# Homo sapiens ZNF525 – Zinc finger protein 525 [Q8N782]

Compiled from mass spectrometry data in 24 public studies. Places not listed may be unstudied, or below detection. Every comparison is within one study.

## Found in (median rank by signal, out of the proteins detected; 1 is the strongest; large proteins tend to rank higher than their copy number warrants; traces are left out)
KM12C cells | #2800 of 6800 (1 study)
KM12SM cells | #3000 of 6700 (1 study)
pluripotent stem cells | #3000 of 5600 (1 study)
hESC-derived organoids | #3500 of 7200 (1 study)
SW620 cells | #3500 of 6800 (1 study)
KM12 cells | #3900 of 6700 (1 study)
SEM cells | #5200 of 8100 (1 study)
PC-3 cells | #5600 of 9000 (1 study)
induced pluripotent stem cells | #5600 of 8800 (2 studies, 4700 to 6400)
PANC-1 cells | #5600 of 8500 (2 studies, 5300 to 5800)
embryonic stem cells | #5500 of 8100 (2 studies, 5000 to 6000)
embryoid bodies | #6400 of 9500 (1 study)

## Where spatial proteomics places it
nucleus | NCI-H2009 cells, CFBE41o- cells

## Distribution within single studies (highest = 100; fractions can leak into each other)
HCC1937 cells 100, HCC70 cells 89, MCF7 cells 81, LCC2 cells 75, down to HCC1954 cells 45

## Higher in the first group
cultured human cells | covalent PIN1 inhibitor CL41 vs DMSO | 1.4x (n=2)
human HEK293 wild-type cells | hypoxia (1% O2, 1 week) vs normoxia (21% O2) | 2.1x (n=3)
human Ff-I01 iPSCs differentiated into hepatocyte-like cells in 2D culture | day 4 of differentiation vs day 0 iPSCs | 2.3x (n=2)
human Ff-I01 iPSCs differentiated into hepatocyte-like cells in 2D culture | day 7 of differentiation vs day 0 iPSCs | 2.1x (n=3)
human Ff-I01 iPSCs differentiated into hepatocyte-like cells in 2D culture | day 9 of differentiation vs day 0 iPSCs | 3.2x (n=3)
human Ff-I01 iPSCs differentiated into hepatocyte-like cells in 2D culture | day 11 of differentiation vs day 0 iPSCs | 5x (n=3); this study has 2 more such comparisons
early-stage non-small cell lung cancer tumours | large cell neuroendocrine carcinoma vs adenocarcinoma | 1.9x (n=10)
human VCaP prostate cancer cells after 2 days in hormone-deprived medium | 1 nM R1881 for 28 h vs DMSO | 2.6x (n=3)

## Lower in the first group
embryoid bodies differentiated from human H9 embryonic stem cells vs human H9 embryonic stem cells | embryoid body differentiation vs undifferentiated stem cells | 1.6x (n=3)
human HT29 colorectal cancer cells | PHD2 and GSTP1 double knockout vs control | 1.6x (n=3)
human KOLF2.1J iPSCs differentiated into neurons in culture | day 3 of neuronal differentiation vs undifferentiated iPSCs | quantified only in day 0 (n=5)
human SKBR3 cells | 10-fold excess cysteine vs complete medium (24 h) | 1.6x (n=3)
human naive pluripotent stem cells differentiated in 2D culture toward trophectoderm | 2% DMSO vs N2B27 medium without DMSO | 1.7x

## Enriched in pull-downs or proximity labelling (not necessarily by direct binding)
engineered vascular tissues (fibrin-based 3D hydrogels) from primary human aortic smooth muscle cells, deglycosylated | guanidine-extracted ECM-enriched fraction vs tissue lysis buffer soluble fraction | 10x (n=7)